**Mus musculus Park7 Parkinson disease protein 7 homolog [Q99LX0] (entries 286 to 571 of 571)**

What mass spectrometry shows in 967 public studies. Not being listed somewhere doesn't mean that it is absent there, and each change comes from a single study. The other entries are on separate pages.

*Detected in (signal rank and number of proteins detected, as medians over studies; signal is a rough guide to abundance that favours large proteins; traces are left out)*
glomerular endothelial cells  rank 580 of 4000 (1 study)
MutuDC cells  rank 730 of 6400 (1 study)
immortalized macrophages  rank 530 of 3400 (2 studies, 280 to 790)
spinal cord macrophages  rank 840 of 8400 (1 study)
tail tendon  rank 450 of 2300 (1 study)
blastocyst  rank 600 of 4200 (5 studies, 280 to 860)
MPC3 cells  rank 470 of 2500 (1 study)
iKras PDAC cells  rank 680 of 5100 (1 study)
alveolar type 2 cells  rank 580 of 3700 (1 study)
small intestine epithelium  rank 620 of 4200 (2 studies, 580 to 660)
bronchoalveolar lavage fluid  rank 250 of 690 (4 studies, 99 to 650)
alveolar macrophages  rank 610 of 4000 (1 study)
glomerulus  rank 630 of 4200 (5 studies, 140 to 1200)
cerebrospinal fluid  rank 320 of 1100 (7 studies, 280 to 490)
MEF cells  rank 700 of 5100 (1 study)
cornea  rank 310 of 1000 (2 studies, 260 to 370)
monocytic MDSCs  rank 440 of 1900 (1 study)
fibroblasts  rank 820 of 6400 (2 studies, 640 to 1000)
caudate putamen  rank 390 of 1500 (1 study)
kidney cortex  rank 430 of 1700 (2 studies, 300 to 550)
tenocytes  rank 820 of 6200 (1 study)
mesangial cells  rank 630 of 3500 (1 study)
pericytes  rank 760 of 5000 (1 study)
Hoxb8-derived neutrophils  rank 680 of 3900 (1 study)
bone marrow-derived dendritic cells  rank 580 of 2900 (2 studies, 540 to 630)
hepatoma cells  rank 1000 of 8600 (1 study)
mixed forebrain culture  rank 640 of 3300 (1 study)
liver endothelial cells  rank 730 of 4100 (1 study)
colon crypt stem cells  rank 460 of 1600 (1 study)
C2C12 myoblasts  rank 480 of 1700 (1 study)
granulosa cells  rank 660 of 3200 (1 study)
bone marrow inflammatory monocytes  rank 960 of 6700 (1 study)
colon epithelial cells  rank 810 of 4700 (5 studies, 340 to 1100)
mIMCD-3 cells  rank 840 of 5100 (2 studies, 830 to 840)
gonadal adipose tissue  rank 950 of 6400 (1 study)
kidney medullary cells  rank 780 of 4200 (1 study)
bone marrow-derived dendritic cells (Mus musculus with Murine coronavirus)  rank 600 of 2600 (1 study)
kidney abscess (Mus musculus with Staphylococcus aureus)  rank 550 of 2100 (1 study)
ascites  rank 460 of 1500 (2 studies, 410 to 510)
PMJ2-R cells  rank 240 of 370 (1 study)
spinal cord stem cell cultures  rank 880 of 4900 (1 study)
cornea (Mus musculus with Homo sapiens)  rank 360 of 830 (1 study)
muscle satellite cells  rank 680 of 2700 (1 study)
forebrain excitatory neurons  rank 890 of 4700 (1 study)
ileum  rank 530 of 1600 (3 studies, 480 to 700)
embryonic heart ventricle  rank 300 of 500 (1 study)
back skin dermis  rank 590 of 1900 (1 study)
colon absorptive progenitor cells  rank 560 of 1600 (1 study)
medial prefrontal cortex  rank 690 of 2400 (1 study)
suprachiasmatic nucleus  rank 550 of 1500 (1 study)
colon tuft cells  rank 410 of 830 (1 study)
blood plasma  rank 440 of 960 (7 studies, 270 to 690)
colon secretory progenitor cells  rank 490 of 1100 (1 study)
ileum (Mus musculus with Schistosoma mansoni)  rank 480 of 1100 (1 study)
CLU177 cells  rank 940 of 4100 (1 study)
blood serum  rank 450 of 950 (2 studies, 390 to 510)
blood plasma (Mus musculus with Candida albicans)  rank 310 of 450 (1 study)
skeletal muscle fibers  rank 610 of 1700 (2 studies, 450 to 760)
hippocampal graft (Homo sapiens with Mus musculus)  rank 1300 of 7600 (1 study)
colon enterocytes  rank 600 of 1500 (1 study)
lung tumor-derived cells  rank 680 of 1800 (1 study)
dentate gyrus  rank 990 of 3800 (2 studies, 250 to 1700)
dorsal root ganglion macrophages  rank 700 of 1900 (1 study)
intestinal dendritic cells  rank 390 of 580 (1 study)
KP-1 cells  rank 980 of 3600 (1 study)
gastric epithelial cells  rank 1100 of 4400 (1 study)
large intestine  rank 1500 of 7300 (1 study)
lymph node fibroblastic reticular cells  rank 900 of 2800 (1 study)
superior mesenteric artery  rank 890 of 2400 (1 study)
trachea  rank 650 of 1300 (1 study)
hippocampal neurons  rank 1600 of 7300 (2 studies, 660 to 2500)
cerebral microvessels  rank 890 of 2300 (1 study)
glomeruli  rank 1900 of 9700 (1 study)
intestinal crypts  rank 1200 of 3800 (2 studies, 130 to 2300)
colon epithelium (Mus musculus with Citrobacter rodentium)  rank 1600 of 6300 (1 study)
TtT/GF cells  rank 950 of 2000 (1 study)
mammary xenograft tumor (Homo sapiens with Mus musculus)  rank 2000 of 8100 (1 study)
pancreatic ductal adenocarcinoma xenograft (Homo sapiens with Mus musculus)  rank 1200 of 2800 (1 study)
hippocampal slice culture  rank 1000 of 1800 (1 study)
podocytes  rank 1900 of 5500 (2 studies, 340 to 3500)
pulmonary artery smooth muscle cells  rank 1300 of 2200 (1 study)
liver-recruited macrophages  rank 2100 of 4600 (1 study)

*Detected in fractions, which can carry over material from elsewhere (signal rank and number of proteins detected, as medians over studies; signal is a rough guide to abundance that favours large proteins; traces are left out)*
skeletal muscle, soluble fraction  rank 34 of 3100 (1 study)
skeletal muscle, cytosol  rank 28 of 1500 (1 study)
hippocampus, cytosol  rank 120 of 7800 (1 study)
mesothelial cells, cytosol  rank 91 of 4200 (1 study)
cerebral cortex, cytosol  rank 130 of 8200 (1 study)
cortical neuron neurites, neurites  rank 100 of 4500 (1 study)
retina photoreceptor segments, photoreceptor segments  rank 92 of 3000 (1 study)
gonadal white adipocytes, culture medium  rank 160 of 6900 (1 study)
cortical cultures, culture medium (Mus musculus with Human alphaherpesvirus 1)  rank 98 of 2600 (1 study)
hippocampus, soluble fraction  rank 77 of 1500 (1 study)
gastrocnemius muscle, soluble fraction  rank 140 of 4300 (1 study)
bone marrow, cytoplasm  rank 180 of 7300 (1 study)
cortical neuron soma, soma  rank 180 of 5800 (1 study)
retina outer nuclear layer, outer nuclear layer  rank 130 of 3200 (1 study)
cortical cultures, culture medium  rank 120 of 2500 (1 study)
MH-S cells, extracellular vesicles  rank 170 of 4300 (1 study)
MIN6 cells, culture medium  rank 85 of 1100 (1 study)
kidney, nuclear extract  rank 230 of 7200 (1 study)
cytotoxic T cells, culture medium  rank 95 of 1000 (1 study)
bone marrow neutrophils, neutrophil extracellular traps  rank 230 of 4600 (1 study)
bone marrow c-Kit+ cells, culture medium  rank 110 of 1000 (1 study)
Renca cells, extracellular vesicles  rank 99 of 840 (1 study)
brain microvessels, microvascular fragments  rank 330 of 9100 (1 study)
stem cells, chromatin  rank 230 of 4300 (1 study)
triceps brachii muscle, soluble fraction  rank 96 of 720 (1 study)
lung, nuclear extract  rank 320 of 7400 (1 study)
cancer-associated fibroblasts, culture medium  rank 220 of 3400 (1 study)
hepatocytes, culture medium  rank 140 of 1400 (1 study)
brain, synaptoneurosomes  rank 250 of 4300 (1 study)
embryonic stem cells, nucleus  rank 260 of 4200 (1 study)
liver, membranes  rank 230 of 3500 (1 study)
inferior colliculus, synaptosome-enriched P2 fraction  rank 290 of 4700 (1 study)
liver, cytoplasm  rank 360 of 6600 (1 study)
lung, soluble fraction  rank 190 of 1900 (1 study)
dental epithelium, nucleus  rank 200 of 2000 (1 study)
embryonic fibroblasts, cytoplasm  rank 200 of 2000 (1 study)
primary hepatocytes, culture medium  rank 240 of 2900 (1 study)
astrocytes, culture medium  rank 270 of 3400 (1 study)
bone marrow neutrophils, neutrophil extracellular traps (Mus musculus with SFTS virus)  rank 300 of 4200 (1 study)
small intestinal epithelial cells, cytosol  rank 340 of 4900 (1 study)
pancreatic cancer cell lines, culture medium  rank 120 of 650 (1 study)
liver, post-nuclear supernatant  rank 300 of 3800 (1 study)
bone marrow-derived macrophages, culture medium  rank 170 of 1200 (1 study)
blood serum, VLDL  rank 160 of 960 (1 study)
bone marrow, membranes  rank 490 of 8500 (1 study)
embryonic stem cells, cytosol  rank 310 of 3300 (1 study)
T-cell blasts, T-cell immunological synaptosomes  rank 310 of 3300 (1 study)
cortical neurons, axons  rank 190 of 1100 (1 study)
brown adipose tissue, mitochondria  rank 380 of 4300 (1 study)
liver, nuclear extract  rank 470 of 6500 (1 study)
cerebral cortex, synaptosomes  rank 490 of 6400 (2 studies, 340 to 630)
triceps brachii muscle, myofibrillar fraction  rank 130 of 460 (1 study)
heart, decellularized extracellular matrix  rank 320 of 2600 (1 study)
hepatic stellate cells, cytosol  rank 350 of 3100 (1 study)
C2C12 cells, cytoplasm  rank 520 of 6900 (1 study)
lung, insoluble fraction  rank 290 of 2000 (1 study)
cytotoxic T cells, extracellular vesicles  rank 250 of 1500 (1 study)
frontal cortex, synaptosomes  rank 360 of 3000 (1 study)
embryonic fibroblasts, culture medium  rank 320 of 2300 (2 studies, 200 to 450)
cerebellar neurons, axons  rank 230 of 1100 (1 study)
skeletal muscle, myofibrillar fraction  rank 230 of 1100 (1 study)
striatum, synaptic membranes  rank 340 of 2400 (1 study)
skeletal muscle, insoluble fraction  rank 300 of 1800 (1 study)
9091 pancreatic cancer cells, culture medium  rank 380 of 2700 (1 study)
Neuro-2a cells, soluble fraction  rank 260 of 1300 (1 study)
cerebellum, synaptic membranes  rank 410 of 3000 (1 study)
brain, mitochondria  rank 400 of 2700 (2 studies)
4T1 cells, extracellular vesicles  rank 260 of 1100 (1 study)
synaptosomes  rank 430 of 3000 (1 study)
E0771 LM2 cells, plasma membrane  rank 460 of 3300 (1 study)
cerebral cortex, synaptic fraction  rank 330 of 1700 (1 study)
kidney, mitochondria  rank 320 of 1600 (1 study)
heart left ventricle, soluble fraction  rank 500 of 3800 (1 study)
brain, synaptic vesicles  rank 450 of 3100 (1 study)
striatum, crude synaptosomes  rank 240 of 830 (1 study)
reprogrammed hepatocytes, culture medium  rank 340 of 1700 (1 study)
striatum, synaptosomes  rank 740 of 7800 (1 study)
3T3-J2 fibroblasts, culture medium  rank 280 of 1100 (1 study)
cerebral cortex, synaptoneurosomes  rank 630 of 5500 (2 studies, 500 to 760)
heart, membranes  rank 620 of 4900 (1 study)
pancreatic cancer cells, culture medium  rank 470 of 2800 (1 study)
T-cell blasts, exosomes  rank 500 of 3100 (1 study)
liver, mitochondria  rank 430 of 2200 (2 studies, 200 to 650)
8661 pancreatic cancer cells, culture medium  rank 470 of 2600 (1 study)
testis, 80S ribosomes  rank 340 of 1400 (1 study)
brain, synaptosomes  rank 400 of 1800 (1 study)
heart, mitochondria  rank 350 of 1400 (3 studies, 260 to 410)
spinal cord, insoluble fraction  rank 590 of 3800 (1 study)
hippocampus, synaptosomes  rank 610 of 3900 (6 studies, 270 to 790)
brain, extracellular vesicles  rank 450 of 2100 (1 study)
kidney tubular epithelial cells, mitochondria  rank 370 of 1400 (1 study)
mesothelial cells, membranes  rank 790 of 6000 (1 study)
striatum synaptosomes, synaptosomes  rank 530 of 2500 (1 study)
iKras PDAC cells, OOPS organic phase  rank 550 of 2600 (1 study)
brain, membranes  rank 630 of 3400 (3 studies, 150 to 1000)
hippocampus, FACS-sorted mossy fiber synaptosomes  rank 550 of 2400 (1 study)
early differentiated embryonic stem cells, chromatin  rank 780 of 4200 (1 study)
retina, membranes  rank 820 of 4200 (1 study)
epiblast stem cells, chromatin  rank 830 of 4000 (1 study)
primary hepatocytes, insoluble fraction  rank 620 of 2200 (1 study)
embryonic stem cells, chromatin  rank 860 of 3500 (3 studies, 730 to 1100)
pancreas, soluble fraction  rank 930 of 4000 (1 study)
brown adipocytes, mitochondria  rank 840 of 3200 (1 study)
embryonic fibroblasts, membranes  rank 920 of 3700 (1 study)
hippocampus, synaptic membranes  rank 840 of 2900 (1 study)
prefrontal cortex, synaptic membranes  rank 860 of 3100 (1 study)
brain, nucleus  rank 900 of 3100 (1 study)
small intestinal epithelial cells, membranes  rank 1800 of 6400 (1 study)

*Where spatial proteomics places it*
cytosol  E14TG2a cells, RAW264.7 cells

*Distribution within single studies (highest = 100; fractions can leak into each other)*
podocytes 100, glomerular endothelial cells 52, mesangial cells 46
spleen 100, thymus 73, kidney 52, lung 21
4-cell embryo 100, late 2-cell embryo 98, late 1-cell embryo 84, MII oocytes 84, down to blastocyst 33
skeletal muscle 100, muscle-tendon junction 83, tendon 34
microglia 100, cultured microglia 44, BV-2 cells 35
skeletal muscle 100, heart 45, kidney 41, gonadal adipose tissue 31, down to small intestine 11
sciatic nerve 100, dorsal spinal cord 55, paw skin 38, dorsal root ganglion 24
fractions of neural stem cells: cytosol 100, whole 49, nucleus 3
rod photoreceptors 100, cone photoreceptors 96, retina 21
fractions of 4T1 cells: large extracellular vesicles 100, blebbisomes 96, 2800 g pellet 80, motile vesicles 66, down to small extracellular vesicles 45

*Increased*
secreted proteins in concentrated culture supernatant of mouse 9091 pancreatic cancer cells | trametinib plus nintedanib (3 days) vs untreated | 1.9x (n=3)
secreted proteins in concentrated culture supernatant of mouse 9091 pancreatic cancer cells | trametinib plus nintedanib (7 days) vs untreated | 1.6x (n=3)
blood plasma of haptoglobin-knockout mice | 5 days after Trypanosoma brucei brucei infection vs before infection, in haptoglobin-knockout mice | 2.6x (n=4)
conditioned Opti-MEM medium (secretome) of doxycycline-induced Cas9 mouse embryonic fibroblasts | Dmxl1 and Dmxl2 double knockout vs control sgRNA | 1.8x (n=5)
kidney of C57BL/6J mice | 4 weeks vs 1 week of age | 1.7x (n=10)
whole lenses of postnatal day 1 C57BL/6J mice vs whole lenses of embryonic day 15.5 C57BL/6J mice | postnatal day 1 vs embryonic day 15.5, wild type | 1.7x (n=3)
whole lenses of postnatal day 30 C57BL/6J mice vs whole lenses of postnatal day 1 C57BL/6J mice | postnatal day 30 vs postnatal day 1, wild type | 1.8x (n=3)
liver of C57BL/6J mice | 4 weeks vs 1 week of age | 1.6x (n=10)
cytoplasmic fraction of livers from 3-month-old C57BL/6 mice | hepatocyte-specific Atg7 knockout vs control | 1.5x
allograft tumors of mouse melanoma cells grown in C57BL/6 mice | Ndufs4 knockout vs non-targeting control | 1.4x (n=4)
SILAC heavy-labelled mouse MIN6 insulinoma cells | lean-mouse adipocyte EVs (SEC) vs vehicle | 1.6x (n=4)
SILAC heavy-labelled mouse MIN6 insulinoma cells | lean-mouse adipocyte EVs (ultracentrifugation) vs vehicle | 1.8x (n=4)
SILAC heavy-labelled mouse MIN6 insulinoma cells | obese-mouse adipocyte EVs (ultracentrifugation) vs vehicle | 1.6x (n=4)
purified monocytic myeloid-derived suppressor cells differentiated ex vivo from bone marrow of C57BL/6 mice vs ex vivo differentiated bone marrow-derived myeloid cells of C57BL/6 mice cultured in B16F0-MCSF conditioned medium | monocytic MDSC vs TAM | 2.5x (n=3)
sciatic nerve of C57BL/6J mice | 14-week-old vs 4-week-old females | 1.6x (n=3)

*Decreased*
conditioned medium of lethally irradiated mouse 3T3-J2 fibroblast feeder cells | low-quality vs standard-quality feeder layer, medium at 16 h | 1.7x (n=3)
aorta segments of adult male Ldlr-/- mice | angiotensin II infusion vs saline | 1.5x (n=48)
primary B cells from mouse lymph nodes, activated in culture | LPS + IL-4 stimulation vs naive | 2.1x (n=3)
primary B cells from mouse lymph nodes | activated vs naive | 2.3x (n=3)
CD19+ B cells sorted from lymph nodes of adult C57BL/6 mice | LPS and IL-4 (24 h) vs naive | 1.7x (n=3)
B cells purified from lymph nodes of adult C57BL/6 mice | anti-CD40 + IL-4 (40 h) vs naive | 3.2x (n=3)
B cells purified from lymph nodes of adult C57BL/6 mice | anti-IgM (40 h) vs naive | 2.6x (n=3)
B cells purified from lymph nodes of adult C57BL/6 mice | anti-IgM + anti-CD40 (40 h) vs naive | 2.7x (n=3)
B cells purified from lymph nodes of adult C57BL/6 mice | anti-IgM + anti-CD40 + IL-4 (40 h) vs naive | 3.9x (n=3)
B cells purified from lymph nodes of adult C57BL/6 mice | anti-IgM + IL-4 (40 h) vs naive | 4.9x (n=3)
blastocysts from C57BL/6J female x PWK/PhJ male mice, cultured in vitro from 8-cell embryos vs full-grown oocytes of C57BL/6J female mice | blastocyst vs full-grown oocyte | 3.5x (n=2)
brain of mice | PARK7 knockout vs wild type | 270x (n=4)
bronchoalveolar lavage fluid of mice | LPS (48 h) vs unchallenged, mannose receptor knockout mice | 2.5x
crude mitochondrial fraction from brown adipose tissue of adult mice | cold (6 °C) for 3 days vs thermoneutrality (30 °C) | 1.6x (n=3)
crude mitochondrial fraction from brown adipose tissue of adult mice | cold (6 °C) for 7 days vs thermoneutrality (30 °C) | 1.9x (n=3)
primary CD4+ T cells from mice transduced with an empty vector | CD3/CD28 activation for 24 h vs non-stimulated, empty vector | 1.9x (n=4)
primary CD4+ T cells from mice transduced with an empty vector | CD3/CD28 activation for 48 h vs non-stimulated, empty vector | 2.5x (n=4)
CD8+ T cells from wild-type mice | CD3/CD28 stimulation for 48 h vs not stimulated, Foxk1 knockout | 2.7x (n=4)
decellularized extracellular matrix of colon from mice | DSS colitis day 38 vs healthy | 3.9x (n=5)
EpCAM+ colonic epithelial cells sorted from distal colon of C57BL/6 mice | wild-type C. rodentium-attached cells (6 dpi) vs uninfected | 2.1x (n=3)
EpCAM+ colonic epithelial cells sorted from distal colon of C57BL/6 mice | CRM12 C. rodentium-attached cells (6 dpi) vs uninfected | 1.7x (n=3)
primary cortical neurons cultured for 7-8 days from E15.5 mouse embryos | DJ-1 knockout vs wild type | quantified only in wild type (n=3)
mouse embryonic fibroblasts and early iPSC colonies during reprogramming with Yamanaka factors | CYLD-deficient vs wild-type, day 3 of reprogramming | 3.1x (n=3)
mouse embryonic fibroblasts and early iPSC colonies during reprogramming with Yamanaka factors | CYLD-deficient vs wild-type, day 4 of reprogramming | 3.2x (n=3)
gastrocnemius muscle of adult male mice | COX10 knockout vs wild type | 2.3x (n=3)
neutrophils differentiated from mouse Hoxb8 cells for 4 days vs mouse Hoxb8 cell-derived progenitors, before differentiation | day 4 neutrophils vs day 0 progenitors, control cells | 2.5x (n=3)
intestinal epithelial cells isolated from the colon of mice | wild-type Citrobacter rodentium infection vs uninfected | 1.8x (n=2)
kidney of adult mice | unilateral ureteral obstruction vs sham operation | 2x (n=5)
kidney of male mice | ischemia-reperfusion injury vs sham, both on control diet | 1.5x (n=3)
kidney of male mice | ischemia-reperfusion injury vs sham, both on methionine-deprived diet | 1.6x (n=3)
whole lenses of postnatal day 1 C57BL/6J mice | K6W-Ub transgenic vs wild type, at postnatal day 1 | 1.4x (n=3)
liver of C57BL/6N-background mice | Apc/Smad4 intestinal cancer cachexia vs wild-type littermates, females | 1.4x (n=2)
liver of C57BL/6N-background mice | Apc/Smad4 intestinal cancer cachexia vs wild-type littermates, males | 1.6x (n=2)
liver of BALB/c nude mice | SEKI melanoma xenograft cachexia vs tumour-free controls, females | 1.4x (n=2)
liver of male C57BL/6 mice | CCl4 vs olive oil control | 1.3x (n=3)
liver of mice | liver-specific Lonp1 knockout vs wild type | 1.6x (n=3)
mouse embryonic fibroblast (MEF) cells | osmotic stress (sucrose 450 mosm/L, 24 h) vs control medium, both mock transfected | 1.9x (n=5)
mouse embryonic fibroblast (MEF) cells | osmotic stress (sucrose 450 mosm/L, 24 h) vs control medium, both Bpgm knockdown | 1.7x (n=5)
naive CD4+ T cells purified from spleens of mice | 24 h activation with anti-CD3/CD28 vs resting, young mice | 1.9x (n=3)
polysome fraction from neocortex of CD-1 mice | E17 vs E15.5 | 4.9x (n=3)
right ventricle of mice | Pkp2 conditional knockout vs control | 1.4x (n=5)
flow-sorted splenic CD4+ T cells from Plasmodium chabaudi-infected mice at day 6 of infection | activated (CD11a-positive) vs control (CD11a-negative) CD4+ T cells, in wild-type mice | 2x (n=3)
flow-sorted splenic CD4+ T cells from Plasmodium chabaudi-infected mice at day 6 of infection | activated (CD11a-positive) vs control (CD11a-negative) CD4+ T cells, in P2rx7 knockout mice | 2.4x (n=3)
visceral white adipose tissue of adult male C57BL/6 mice | high-fat diet vs control diet | 1.5x (n=6)

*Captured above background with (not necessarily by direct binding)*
BiCAP GFP-trap pull-downs of FAM134B1-Venus fragment complexes from C2C12 myotubes | doxycycline-induced V2 complementation vs no doxycycline | 3.1x (n=4)
affinity pull-downs from cultured mouse cells | TUBA4A pull-down vs GFP alone | 2.1x (n=8)
anti-DBT immunoprecipitates from heart lysates of mice | DBT antibody IP vs IgG IP, wild-type mice | quantified only in DBT IP WT (n=3)
pull-downs from nucleoplasmic fractions of livers of wild-type mice vs pull-downs from pooled nucleoplasmic and nucleolar fractions of livers of wild-type mice | BMAL1 pull-down vs IgG, nucleoplasmic fraction at ZT8 | 4.1x (n=4)
streptavidin pull-downs from mouse N2a cells stably expressing myc-APEX2-CCNF | APEX2-CCNF biotinylation with biotin-phenol vs without biotin-phenol | 3.3x (n=3)

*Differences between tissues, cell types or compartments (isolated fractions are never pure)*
extracellular vesicles from mouse 4T1 breast cancer cells | MoVes vs small EVs | 1.6x higher (n=3)
extracellular vesicles from mouse 4T1 breast cancer cells | MoVes vs large EVs | 1.8x lower (n=3)
Mus musculus | brain capillary fraction vs whole brain lysate | 3.9x lower (n=4)
Mus musculus synaptic membranes | cerebellum vs hippocampus, males | 1.9x higher (n=4)
Mus musculus | dorsal spinal cord vs dorsal root ganglia | 2.1x higher (n=6)
Mus musculus | heart vs skeletal muscle | 1.8x lower (n=4)
Mus musculus nuclear extract | kidney vs liver, ZT4 | 2.2x higher (n=3)
Mus musculus nuclear extract | kidney vs liver, ZT7 | 2.8x higher (n=3)
heart tissue of mice | left atrium vs left ventricle | 1.7x lower (n=3)
Mus musculus | liver vs brain | 1.4x higher (n=2)
Mus musculus | lung vs kidney | 2.8x lower (n=3)
Mus musculus membranes | lung vs liver | 3.3x lower (n=3)
Mus musculus nuclear extract | lung vs liver, ZT7 | 2.1x higher (n=3)
mouse neural stem cells | nucleus vs whole cell input | 16x lower (n=4)
mouse neural stem cells | nucleus vs cytosol | 33x lower (n=4)
Mus musculus | podocytes vs endothelial cells | 1.9x higher (n=5)
heart tissue of mice | right atrium vs right ventricle | 1.8x lower (n=3)
Mus musculus | epithelial cell-enriched fraction vs whole jejunum tissue | 2.4x lower (n=9)
soleus muscle of mice, dissected into parts | tendon vs central muscle | 3x lower (n=4)
soleus muscle of mice, dissected into parts | tendon vs muscle-tendon junction | 2.6x lower (n=4)
Mus musculus | thymus vs spleen | 1.5x lower (n=3)